**Interactors of HA-tagged TVAG_061900 pulled down from Trichomonas vaginalis hydrogenosomes**

Hydrogenosomes are the anaerobic, mitochondrion-derived organelles of the parasite Trichomonas vaginalis. They lack a respiratory chain but still import nuclear-encoded proteins across two membranes. To map the partners of the inner membrane translocase, the protein TVAG_061900 was expressed with an HA tag. Isolated hydrogenosomes were crosslinked with the cleavable crosslinker DSP, solubilized with detergent and immunoprecipitated with anti-HA beads, and the result was compared with the same procedure on the untagged parent strain.

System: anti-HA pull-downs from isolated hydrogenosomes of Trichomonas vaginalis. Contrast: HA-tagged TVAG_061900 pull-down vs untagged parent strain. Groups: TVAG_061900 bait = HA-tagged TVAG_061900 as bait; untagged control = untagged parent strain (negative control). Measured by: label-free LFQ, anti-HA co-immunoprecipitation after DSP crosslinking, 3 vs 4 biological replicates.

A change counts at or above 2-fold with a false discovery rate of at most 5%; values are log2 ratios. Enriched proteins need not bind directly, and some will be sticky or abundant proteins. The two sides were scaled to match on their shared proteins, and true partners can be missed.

Of 125 proteins compared, 40 were enriched.

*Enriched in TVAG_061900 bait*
Gene	Protein	Log2 fold change	Consistent replicates	q
HMP31	Hydrogenosomal membrane protein 31	+6.0	3/3	2e-05
TVAG_440200	Uncharacterized protein	+4.2	3/3	2e-05
TVAG_455090	Mitochondrial carrier protein	+3.5	3/3	0.0001
TVAG_104250	Hydrogenosomal membrane protein Hmp35	+3.3	3/3	4e-05
TVAG_195900	Uncharacterized protein	+3.3	3/3	0.0004
TVAG_008790	Tim44-like domain-containing protein	+3.2	3/3	0.001
TVAG_051820	Mitochondrial carrier protein	+2.9	3/3	0.0004
TVAG_277930	CS domain-containing protein	+2.7	3/3	0.0006
TVAG_169060	Cdc42 homolog, putative	+2.5	3/3	0.0008
trxp	Thioredoxin peroxidase	+2.4	3/3	4e-05
TVAG_166100	Uncharacterized protein	+2.4	3/3	0.005
TVAG_152690	Oxidoreductase, FAD/FMN-binding family protein	+2.3	2/2	0.007
TVAG_450220	Uncharacterized protein	+2.3	2/2	0.006
TVAG_287510	Uncharacterized protein	+2.2	3/3	0.005
TVAG_447580	Uncharacterized protein	+2.1	3/3	0.001
TVAG_055200	Thiol peroxidase, putative	+2.1	3/3	0.0002
TVAG_206500	Hydroxylamine reductase	+1.9	3/3	0.001
TVAG_159730	Ras-related protein Rab-7b	+1.8	3/3	0.0001
TVAG_340390	Mitochondrial-type HSP70, putative	+1.7	3/3	0.001
TVAG_237140	Mitochondrial-type HSP70, putative	+1.7	3/3	0.002
TVAG_248450	peptidyl-tRNA hydrolase	+1.7	2/2	0.0007
TVAG_217870	Mrp protein, putative	+1.6	3/3	0.0009
TVAG_216170	Uncharacterized protein	+1.5	3/3	0.002
TVAG_489800	Adenylate kinase	+1.5	3/3	0.001
TVAG_076230	Mrp, putative	+1.4	2/2	0.01
TVAG_167250	Chaperonin, putative	+1.4	3/3	0.02
TVAG_410350	OsmC-like protein	+1.3	3/3	0.02
TVAG_191660	20 kDa chaperonin, chloroplastic	+1.2	2/2	0.02
TVAG_003900	Ferredoxin 1	+1.1	3/3	0.005
TVAG_182620	TvhydB protein, putative	+1.1	3/3	0.005
TVAG_031860	Uncharacterized protein	+1.1	3/3	0.006
TVAG_041340	Chaperonin, 10 kDa family protein	+1.1	3/3	0.03

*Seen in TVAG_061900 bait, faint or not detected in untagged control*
Gene	Protein	Replicates detected
TVAG_262210	Mitochondrial carrier protein	3/3
TVAG_442170	Uncharacterized protein	3/3
TVAG_423530	Mitochondrial carrier protein	3/3
TVAG_450060	Uncharacterized protein	3/3
TVAG_349870	Small Rab GTPase RabD4	3/3
TVAG_436310	Leucine Rich Repeat family protein	3/3
TVAG_190830	CS domain-containing protein	3/3
TVAG_054170	Leucine Rich Repeat family protein	3/3

Among the strongest enrichments are hydrogenosomal membrane proteins: Hmp31, Hmp35 and several mitochondrial carrier family members. A Tim44-like protein, two mitochondrial-type HSP70s and chaperonin subunits are also enriched, which fits the import motor and matrix chaperones that associate with the inner membrane translocase. Because the complexes were crosslinked before lysis, some partners may be transient contacts or proteins in transit rather than stable subunits.